Bacillus subtilis scpB, Segregation and condensation protein B

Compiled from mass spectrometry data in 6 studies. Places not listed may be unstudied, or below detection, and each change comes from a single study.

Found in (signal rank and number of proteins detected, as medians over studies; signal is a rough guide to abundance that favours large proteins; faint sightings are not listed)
cultured cells — rank 950 of 1700 (5 studies, 790 to 1300)
pellicle biofilm — rank 1600 of 2500 (1 study)

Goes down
3% ethanol (60 min) vs untreated [Bacillus subtilis PY79 wild-type cells]: 1.5x (n=3)
3% ethanol (60 min) vs untreated, in stressosome deletion strain [Bacillus subtilis PY79 cells with clean deletion of rsbRA-rsbS and all other stressosome components]: 1.6x (n=3)
3% ethanol (60 min) vs untreated, in rsbRA/rsbS stop-codon strain [Bacillus subtilis PY79 cells with stop codons in rsbRA and rsbS and deletion of other stressosome components]: 1.9x (n=3)
32 h vs 8 h of biofilm growth [pellicle biofilm of Bacillus subtilis NCIB 3610]: 1.7x (n=3)